## Mitochondrial import inner membrane translocase subunit TIM17-2 (TIM17-2) in Arabidopsis thaliana [Q9SP35]

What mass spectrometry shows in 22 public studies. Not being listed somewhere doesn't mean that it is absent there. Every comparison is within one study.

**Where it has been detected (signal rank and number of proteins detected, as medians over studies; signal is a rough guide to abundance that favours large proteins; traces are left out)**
mature pollen [#650 of 3700 (1 study)]
seedling [#2500 of 4800 (6 studies, 660 to 3100)]
root [#2800 of 5700 (6 studies, 420 to 5100)]
whole plant [#2600 of 4600 (4 studies, 1600 to 3000)]
seed [#3600 of 7800 (1 study)]
cell suspension culture [#2900 of 4800 (1 study)]
cultured cells [#3000 of 5100 (2 studies, 2400 to 3600)]
shoot [#3500 of 5300 (2 studies, 3100 to 4000)]

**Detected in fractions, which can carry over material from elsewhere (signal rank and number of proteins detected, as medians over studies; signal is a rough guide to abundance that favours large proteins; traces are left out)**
root, plasma membrane [#420 of 4800 (1 study)]

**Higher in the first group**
Arabidopsis thaliana suspension cell cultures | phosphate vs phosphate-starved | 2x (n=4)
Arabidopsis thaliana suspension cell cultures | phosphite vs phosphate-starved | 1.5x (n=4)

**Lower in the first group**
roots of Arabidopsis thaliana seedlings | G. diazotrophicus PAL5 volatiles (21 days) vs no volatiles | 1.8x (n=3)
Arabidopsis thaliana Col-0 plants | carbon starvation vs control with carbon | 4.2x (n=4)
Arabidopsis thaliana plants | carbon starvation vs control with carbon, in atg5 knockout | 3.9x (n=4)
Arabidopsis thaliana plants | nitrogen starvation vs control with nitrogen, in atg5 knockout | 1.8x (n=4)
Arabidopsis thaliana plants | carbon starvation vs control with carbon, in atg7 knockout | 3.6x (n=4); this study has 2 more such comparisons